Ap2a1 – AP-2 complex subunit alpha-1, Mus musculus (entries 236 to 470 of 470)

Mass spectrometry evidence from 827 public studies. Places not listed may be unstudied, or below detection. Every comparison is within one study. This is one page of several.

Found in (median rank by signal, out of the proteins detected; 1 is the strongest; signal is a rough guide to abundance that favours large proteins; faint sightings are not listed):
* naive CD4+ T cells [rank 1200 of 3800 (3 studies, 1000 to 1900)]
* pluripotent stem cells [rank 1700 of 7000 (1 study)]
* heart [rank 1200 of 3800 (30 studies, middle half 890 to 1600)]
* cecum [rank 1300 of 4200 (1 study)]
* bone marrow-derived dendritic cells [rank 1100 of 2900 (2 studies, 850 to 1300)]
* 4-cell embryo [rank 1200 of 3600 (2 studies, 1200 to 1300)]
* intestinal organoids [rank 1500 of 5300 (2 studies, 1400 to 1600)]
* splenic red pulp macrophages [rank 1700 of 6400 (1 study)]
* immortalized bone marrow-derived macrophages [rank 1400 of 4400 (5 studies, 760 to 2000)]
* superior mesenteric artery [rank 1000 of 2400 (1 study)]
* MutuDC cells [rank 1700 of 6400 (1 study)]
* bone marrow monocytes [rank 1400 of 4100 (1 study)]
* morula [rank 1200 of 3300 (3 studies, 690 to 2200)]
* kidney tubules [rank 1700 of 6100 (2 studies, 1600 to 1700)]
* marginal zone B cells [rank 1500 of 4900 (1 study)]
* splenic marginal zone B cells [rank 1500 of 4900 (1 study)]
* gastrocnemius muscle [rank 1400 of 4100 (3 studies, 460 to 1600)]
* lineage-negative bone marrow cells [rank 1400 of 4000 (1 study)]
* calvaria [rank 1500 of 4600 (1 study)]
* AML12 cells [rank 1400 of 3900 (2 studies, 1000 to 1700)]
* fetal liver HSPCs [rank 1300 of 3800 (1 study)]
* cancer-associated fibroblasts [rank 1600 of 5500 (1 study)]
* Pfa1 cells [rank 1400 of 4100 (1 study)]
* synovial fluid cells [rank 1200 of 3100 (1 study)]
* left ventricle [rank 1600 of 4800 (5 studies, 1000 to 1800)]
* mIMCD-3 cells [rank 1600 of 5100 (2 studies, 1500 to 1800)]
* forearm bone [rank 1800 of 6400 (1 study)]
* intestine [rank 1800 of 6000 (4 studies, 1500 to 3200)]
* TtT/GF cells [rank 1000 of 2000 (1 study)]
* Th17 cells [rank 1600 of 4600 (2 studies, 1100 to 2100)]
* blastocyst [rank 1600 of 4400 (3 studies, 1100 to 2700)]
* MH22a cells [rank 1900 of 6300 (1 study)]
* small intestine epithelium [rank 1600 of 4200 (2 studies, 1200 to 1900)]
* right ventricle [rank 1700 of 4900 (3 studies, 1000 to 1700)]
* adipose tissue [rank 1900 of 6500 (1 study)]
* cardiac endothelial cells [rank 1100 of 2100 (1 study)]
* skeletal muscle [rank 1500 of 3600 (11 studies, middle half 1200 to 1700)]
* blood basophils [rank 1500 of 3700 (1 study)]
* skin [rank 1200 of 2600 (4 studies, 1200 to 1500)]
* pelvis [rank 1900 of 6100 (1 study)]
* soleus muscle [rank 1700 of 4900 (4 studies, 1500 to 2000)]
* bone marrow neutrophils [rank 1600 of 4000 (3 studies, 720 to 1700)]
* γδT17 cells [rank 1900 of 6100 (1 study)]
* osteoclasts [rank 1400 of 3400 (1 study)]
* CGR8 cells [rank 2000 of 6000 (1 study)]
* CT26 cells [rank 1200 of 2100 (1 study)]
* saliva [rank 1300 of 2700 (1 study)]
* 2-cell embryo [rank 1200 of 2200 (1 study)]
* femur [rank 2100 of 6200 (1 study)]
* cerebrospinal fluid [rank 1100 of 1900 (4 studies, 470 to 1300)]
* kidney (Mus musculus with Mouse kidney parvovirus) [rank 1200 of 2100 (1 study)]
* tendon [rank 1500 of 3000 (2 studies, 1300 to 1600)]
* Hepa 1-6 cells [rank 2400 of 7800 (1 study)]
* BMA3.1A7 cells [rank 2000 of 5500 (1 study)]
* epididymal white adipose tissue [rank 1900 of 4800 (3 studies, 1400 to 2100)]
* CLU177 cells [rank 1700 of 4100 (1 study)]
* mast cells [rank 2200 of 6600 (1 study)]
* muscle [rank 1600 of 3500 (1 study)]
* metaphase II oocytes [rank 1100 of 1600 (1 study)]
* MPC3 cells [rank 1400 of 2500 (1 study)]
* spleen T cells [rank 1600 of 3300 (1 study)]
* intestinal crypts [rank 1700 of 3800 (2 studies, 1600 to 1900)]
* cecal submucosal edema [rank 1300 of 2100 (1 study)]
* hematopoietic progenitor cells [rank 2300 of 6600 (1 study)]
* GT1-7 cells [rank 1700 of 3700 (1 study)]
* triceps brachii muscle [rank 1300 of 2000 (1 study)]
* 1-cell embryo [rank 1500 of 2500 (1 study)]
* muscle-tendon junction [rank 1800 of 3400 (1 study)]
* mammary tumor cells [rank 1600 of 2700 (1 study)]
* Hoxb8 progenitor cells [rank 2200 of 4800 (1 study)]
* Hoxb8-FL cells [rank 1600 of 2600 (1 study)]
* liver-recruited macrophages [rank 2200 of 4600 (1 study)]
* pre-B cells [rank 1800 of 3100 (1 study)]
* heart infarct border zone [rank 1900 of 2900 (1 study)]
* Hoxb8-derived neutrophils [rank 2200 of 3900 (1 study)]
* Pfa1 embryonic fibroblasts [rank 1900 of 2800 (1 study)]
* Paneth cells [rank 2700 of 4600 (1 study)]
* Paneth cells (Mus musculus with Salmonella enterica) [rank 2900 of 4600 (1 study)]
* mammary xenograft tumor (Homo sapiens with Mus musculus) [rank 4600 of 8100 (1 study)]

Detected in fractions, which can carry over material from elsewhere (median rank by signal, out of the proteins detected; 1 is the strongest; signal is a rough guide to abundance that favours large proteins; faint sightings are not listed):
* hippocampus, FACS-sorted mossy fiber synaptosomes [rank 31 of 2400 (1 study)]
* cerebral cortex, synaptic fraction [rank 28 of 1700 (1 study)]
* striatum synaptosomes, synaptosomes [rank 39 of 2500 (1 study)]
* brain, synaptoneurosomes [rank 62 of 4300 (1 study)]
* brain, membranes [rank 60 of 3700 (4 studies, 34 to 150)]
* cerebral cortex, synaptic membranes [rank 40 of 1100 (1 study)]
* brain, synaptic vesicles [rank 72 of 3100 (1 study)]
* cerebral cortex, synaptosomes [rank 110 of 6400 (2 studies, 54 to 160)]
* cerebral cortex, synaptoneurosomes [rank 120 of 5500 (2 studies, 100 to 130)]
* hippocampus, synaptosomes [rank 110 of 3900 (6 studies, 48 to 310)]
* spinal cord, insoluble fraction [rank 110 of 3800 (1 study)]
* cortical neurons, membranes [rank 84 of 2100 (1 study)]
* testis, 80S ribosomes [rank 71 of 1400 (1 study)]
* hippocampus, cytosol [rank 180 of 7800 (1 study)]
* cerebral cortex, cytosol [rank 190 of 8200 (1 study)]
* striatum, synaptosomes [rank 150 of 4300 (2 studies, 140 to 170)]
* E0771 LM2 cells, plasma membrane [rank 140 of 3300 (1 study)]
* inferior colliculus, synaptosome-enriched P2 fraction [rank 180 of 4700 (1 study)]
* synaptosomes [rank 130 of 2300 (2 studies, 120 to 150)]
* brain, synaptosomes [rank 120 of 1800 (1 study)]
* dermal microvascular endothelial cells, extracellular vesicles [rank 160 of 3300 (1 study)]
* brain endothelial cells, extracellular vesicles [rank 200 of 4900 (1 study)]
* striatum, synaptic mitochondria [rank 92 of 1000 (1 study)]
* hippocampus, P2 membrane fraction [rank 170 of 2900 (1 study)]
* cortical neuron neurites, neurites [rank 210 of 4500 (1 study)]
* forebrain, integral membranes [rank 140 of 1900 (1 study)]
* forebrain excitatory neurons, nucleus [rank 160 of 2100 (1 study)]
* MC3T3-E1 cells, matrix vesicles [rank 140 of 1600 (1 study)]
* brain, pericentric heterochromatin [rank 190 of 2800 (1 study)]
* brain, myelin [rank 130 of 1300 (2 studies, 120 to 140)]
* brain, amyloid plaques [rank 92 of 610 (1 study)]
* heart left ventricle, soluble fraction [rank 230 of 3800 (1 study)]
* splenic dendritic cells, plasma membrane [rank 140 of 1400 (1 study)]
* striatum, crude synaptosomes [rank 110 of 830 (1 study)]
* striatum, synaptic membranes [rank 200 of 2700 (2 studies, 140 to 260)]
* mesothelial cells, membranes [rank 310 of 6000 (1 study)]
* COPI vesicles [rank 97 of 560 (1 study)]
* small intestinal epithelial cells, membranes [rank 330 of 6400 (1 study)]
* primary myoblasts, cytoplasm [rank 260 of 3800 (1 study)]
* brain, mitochondria [rank 210 of 2400 (3 studies, 160 to 400)]
* small intestine, extracellular vesicles [rank 130 of 900 (1 study)]
* C2C12 cells, nucleus [rank 340 of 5800 (1 study)]
* cerebellar neurons, axons [rank 160 of 1100 (1 study)]
* MH-S cells, extracellular vesicles [rank 340 of 4300 (1 study)]
* brain, extracellular vesicles [rank 190 of 1300 (5 studies, 120 to 350)]
* SCLC cells, extracellular vesicles [rank 270 of 2300 (1 study)]
* macrophages, ribosomes [rank 210 of 1400 (1 study)]
* cortical neuron soma, soma [rank 430 of 5800 (1 study)]
* brain and spinal cord, myelin [rank 400 of 4400 (1 study)]
* bone marrow-derived dendritic cells, phagosomes [rank 290 of 2300 (1 study)]
* hippocampus, synaptic membranes [rank 330 of 2900 (1 study)]
* cortical neurons, axons [rank 210 of 1100 (1 study)]
* RAW264.7 cells, phagosomes [rank 330 of 2800 (1 study)]
* striatum, extracellular vesicles [rank 180 of 790 (1 study)]
* prefrontal cortex, synaptic membranes [rank 380 of 3100 (1 study)]
* gastrocnemius muscle, soluble fraction [rank 460 of 4300 (1 study)]
* T-cell blasts, exosomes [rank 420 of 3100 (1 study)]
* hippocampus, autophagic vesicles [rank 330 of 1800 (1 study)]
* bone marrow-derived macrophages, phagosomes [rank 360 of 2100 (1 study)]
* heart, decellularized extracellular matrix [rank 420 of 2600 (1 study)]
* leptotene/zygotene spermatocytes, chromatin [rank 340 of 1700 (1 study)]
* retina, membranes [rank 420 of 2600 (2 studies, 280 to 560)]
* cortical cultures, culture medium (Mus musculus with Human alphaherpesvirus 1) [rank 440 of 2600 (1 study)]
* cortical cultures, culture medium [rank 440 of 2500 (1 study)]
* astrocytes, culture medium [rank 520 of 3400 (1 study)]
* embryonic fibroblasts, membranes [rank 550 of 3700 (1 study)]
* cerebellum, synaptic membranes [rank 500 of 3000 (1 study)]
* bone marrow, membranes [rank 870 of 8500 (1 study)]
* J774 macrophages, light membranes [rank 530 of 3100 (1 study)]
* brain, nucleus [rank 560 of 3100 (1 study)]
* GT1-7 cells, mitochondria [rank 600 of 3400 (1 study)]
* gonadal white adipocytes, culture medium [rank 860 of 6900 (1 study)]
* embryonic stem cells, nuclear extract [rank 610 of 3200 (2 studies, 600 to 620)]
* epiblast stem cells, chromatin [rank 680 of 4000 (1 study)]
* brown adipose tissue, mitochondria [rank 710 of 4300 (1 study)]
* early differentiated embryonic stem cells, chromatin [rank 720 of 4200 (1 study)]
* T-cell blasts, T-cell immunological synaptosomes [rank 640 of 3300 (1 study)]
* lung, integral membranes [rank 520 of 2200 (1 study)]
* heart, membranes [rank 730 of 3800 (2 studies, 560 to 900)]
* C2C12 cells, cytoplasm [rank 1000 of 6900 (1 study)]
* cancer-associated fibroblasts, culture medium [rank 710 of 3400 (1 study)]
* lung, extracellular vesicles [rank 630 of 2600 (1 study)]
* GT1-7 cells, light organelle pellet [rank 740 of 3500 (1 study)]
* neocortex, 80S ribosomes [rank 630 of 2200 (1 study)]
* small intestinal epithelial cells, cytosol [rank 940 of 4900 (1 study)]
* pachytene/diplotene/diakinesis spermatocytes, chromatin [rank 610 of 2000 (1 study)]
* tail tendon, soluble fraction [rank 700 of 2600 (1 study)]
* frontal cortex, synaptosomes [rank 780 of 3100 (1 study)]
* pluripotent stem cells, chromatin [rank 1100 of 5600 (1 study)]
* brain microvessels, microvascular fragments [rank 1500 of 9100 (1 study)]
* liver, cytoplasm [rank 1300 of 6600 (1 study)]
* hepatic stellate cells, membranes [rank 1000 of 3900 (1 study)]
* lung, nuclear extract [rank 1400 of 7400 (1 study)]
* retina outer nuclear layer, outer nuclear layer [rank 930 of 3200 (1 study)]
* embryonic stem cells, nucleus [rank 1200 of 5400 (2 studies)]
* embryonic stem cells, chromatin [rank 1300 of 5700 (2 studies, 720 to 1800)]
* embryonic stem cells, cytosol [rank 970 of 3300 (1 study)]
* bone marrow neutrophils, neutrophil extracellular traps (Mus musculus with SFTS virus) [rank 1100 of 4200 (1 study)]
* pancreas, soluble fraction [rank 1100 of 4000 (1 study)]
* mesothelial cells, cytosol [rank 1200 of 4200 (1 study)]
* bone marrow, cytoplasm [rank 1600 of 7300 (1 study)]
* stem cells, chromatin [rank 1200 of 4300 (1 study)]

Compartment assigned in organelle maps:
* plasma membrane [cortical neurons, liver]

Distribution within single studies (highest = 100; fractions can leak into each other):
* right atrium 100, left atrium 91, right ventricle 50, left ventricle 42
* liver 100, telencephalon 90, kidney 60, cerebellum 59, down to heart 32
* brain 100, kidney 22, liver 19
* spleen 100, thymus 89, lung 20, kidney 15
* brain 100, kidney 24, liver 23
* brain 100, spleen 19, lung 17, bone marrow 17, down to skeletal muscle 5
* fractions of 4T1 cells: blebbisomes 100, motile vesicles 91, 2800 g pellet 55, large extracellular vesicles 53, down to small extracellular vesicles 40

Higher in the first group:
* 4 weeks vs 1 week of age — brain of C57BL/6J mice — 2.3× (n=9)
* DSS colitis day 80 vs healthy — decellularized extracellular matrix of colon from mice — 1.8× (n=5)
* 8 weeks high-fat diet vs 8 weeks regular chow — epididymal visceral white adipose tissue of mice — 8× (n=5)
* 4 weeks high-fat diet then 4 weeks chow vs 8 weeks regular chow — epididymal visceral white adipose tissue of mice — 7× (n=5)
* unilateral ureteral obstruction vs sham operation — kidney of adult mice — 2.5× (n=5)
* Apc/Smad4 intestinal cancer cachexia vs wild-type littermates, females — liver of C57BL/6N-background mice — 1.4× (n=2)
* IgE, IL-4 and IL-33 vs untreated — cultured primary mouse mast cells — 2× (n=4)

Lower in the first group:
* low-quality vs standard-quality feeder layer, medium at 16 h — conditioned medium of lethally irradiated mouse 3T3-J2 fibroblast feeder cells — 3.5× (n=3)
* blastocyst vs full-grown oocyte — blastocysts from C57BL/6J female x PWK/PhJ male mice, cultured in vitro from 8-cell embryos vs full-grown oocytes of C57BL/6J female mice — 1.9× (n=2)
* interferon gamma vs untreated — cultured Kras-driven mouse cancer cells (PMXS vector control line) — 1.4× (n=3)
* 4F mini-oocytes (day 21) vs in vivo fully grown oocytes — oocyte-like cells (mini-oocytes) induced in culture from mouse embryonic stem cells vs fully grown oocytes collected from ovaries of mice — 2.3× (n=3)
* 8F mini-oocytes (day 21) vs in vivo fully grown oocytes — oocyte-like cells (mini-oocytes) induced in culture from mouse embryonic stem cells vs fully grown oocytes collected from ovaries of mice — 2.1× (n=3)
* valinomycin vs vehicle — mouse NIH-3T3 fibroblasts — 2.3× (n=3)

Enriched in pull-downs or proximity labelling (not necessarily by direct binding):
* anti-gephyrin DARPin-hFc 27F3 pull-down vs control DARPin E3_5-hFc pull-down — pull-downs with anti-gephyrin or control binders from cortex and hippocampus lysates of adult C57BL/6J mice — 2.6× (n=3, technical repeats)
* anti-gephyrin DARPin-hFc 27G2 pull-down vs control DARPin E3_5-hFc pull-down — pull-downs with anti-gephyrin or control binders from cortex and hippocampus lysates of adult C57BL/6J mice — 4.9× (n=3, technical repeats)
* FLAG-C18ORF25 pull-down vs FLAG-GFP alone, basal state — anti-FLAG pull-downs from mouse C2C12 myotubes expressing FLAG-C18ORF25 vs anti-FLAG pull-downs from mouse C2C12 myotubes expressing FLAG-GFP — 4.8× (n=4)
* FLAG-REPS1 pull-down vs FLAG-control pull-down — anti-FLAG pull-downs from differentiated mouse C2C12 myotubes — 3.6× (n=6)
* AP-2 alpha immunoprecipitation vs control IgG immunoprecipitation — anti-AP-2 alpha and control IgG immunoprecipitates from cerebellum of 8-week-old wild-type mice — 26× (n=4)
* anti-14-3-3θ pull-down vs rabbit IgG pull-down in Cre control mice — anti-14-3-3θ pull-downs from cortex of 3-month-old mice vs rabbit IgG control pull-downs from cortex of 3-month-old mice — 8.4× (n=12)
* alpha-adducin pull-down vs control IgG — co-immunoprecipitates from cultured mouse hippocampal neurons (DIV 20) — quantified only in adducin bait (n=2)
* AP-2α pull-down vs control IgG — anti-AP-2α pull-downs from embryonic mouse telencephalon (cortex) lysates vs anti-IgG pull-downs from embryonic mouse telencephalon (cortex) lysates — 4× (n=5)
* Klf2 pull-down vs control pull-down — nuclear extracts of mouse embryonic stem cells incubated with beads — 3.3× (n=2, technical repeats)
* FLAG-Eif4a2 isoform 1 pull-down vs empty FLAG vector — anti-FLAG pull-downs from Eif4a2-knockout mouse embryonic stem cells — quantified only in Eif4a2 iso1 (n=3)
* PSD95-FLAG pull-down vs no-FLAG control — anti-FLAG pull-downs from hippocampus of P150 mice — 6.4× (n=3)
* wild-type Cplx4 peptide pull-down vs SNARE-binding-deficient mutant Cplx4 peptide pull-down — Cplx4 peptide affinity purifications from detergent extracts of adult mouse retina — 2.8× (n=6, technical repeats)
* CD5 pull-down from wild-type vs Cd5-knockout thymocytes, both pervanadate-treated — anti-CD5 pull-downs from mouse thymocytes — 4.5× (n=8)
* KLF5 antibody pull-down vs IgG control — anti-KLF5 and control IgG immunoprecipitations from mouse trophoblast stem cells — 7.2× (n=3)

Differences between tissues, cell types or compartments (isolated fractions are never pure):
* MoVes vs small EVs — extracellular vesicles from mouse 4T1 breast cancer cells — 2.5× higher (n=3)
* isolated brain endothelial cells vs full brain tissue — Mus musculus — 3.7× lower (n=4)
* cerebellum vs frontal cortex — Mus musculus — 1.9× lower (n=8)
* kidney vs brain — Mus musculus — 4.7× lower (n=2)
* kidney vs brain — Mus musculus — 4.2× lower (n=2)
* left atrium vs left ventricle — heart tissue of mice — 2.2× higher (n=3)
* liver vs kidney — Mus musculus — 1.5× higher (n=4)
* liver vs brain — Mus musculus — 5.2× lower (n=2)
* pericentric heterochromatin vs whole nuclei, liver — Mus musculus liver — 47× lower (n=3)
* liver vs brain — Mus musculus — 4.4× lower (n=2)
* lung vs liver — Mus musculus membranes — 7.5× higher (n=3)
* nucleus vs whole cell input — mouse neural stem cells — 1.6× higher (n=4)
* outer nuclear layer vs photoreceptor segments, in control mice — Mus musculus — 1.7× higher (n=6)
* right atrium vs right ventricle — heart tissue of mice — 1.8× higher (n=3)
* TIS vs parental cell lysate — Mus musculus T-cell blasts — 1.7× higher (n=3)
* exosomes vs parental cell lysate — Mus musculus T-cell blasts — 4.9× higher (n=3)
* TIS vs parental cell lysate — Mus musculus T-cell blasts — 3.6× higher (n=3)
* exosomes vs parental cell lysate — Mus musculus T-cell blasts — 2.9× higher (n=3)
* telencephalon vs cerebellum — Mus musculus — 1.6× higher (n=4)